## Homo sapiens MSMB Beta-microseminoprotein

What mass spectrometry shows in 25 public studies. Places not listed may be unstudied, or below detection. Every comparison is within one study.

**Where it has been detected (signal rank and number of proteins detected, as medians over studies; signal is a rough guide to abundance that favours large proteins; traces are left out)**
  semen — rank 10 of 1300 (2 studies, 8 to 12)
  seminal plasma — rank 10 of 460 (2 studies, 8 to 13)
  sputum — rank 240 of 960 (3 studies, 180 to 310)
  bronchoalveolar lavage fluid — rank 340 of 1900 (2 studies, 34 to 650)
  sperm — rank 410 of 2600 (7 studies, 29 to 1900)
  prostate — rank 350 of 1600 (4 studies, 140 to 1000)
  saliva — rank 410 of 820 (3 studies, 340 to 440)
  urine — rank 600 of 1600 (2 studies, 45 to 1200)

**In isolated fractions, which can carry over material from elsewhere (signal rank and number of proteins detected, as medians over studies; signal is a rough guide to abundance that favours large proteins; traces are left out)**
  seminal plasma, extracellular vesicles — rank 110 of 2200 (1 study)

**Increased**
  primary ciliary dyskinesia vs cystic fibrosis before therapy, in sputum of adults and adolescents: 1.9× (n=29)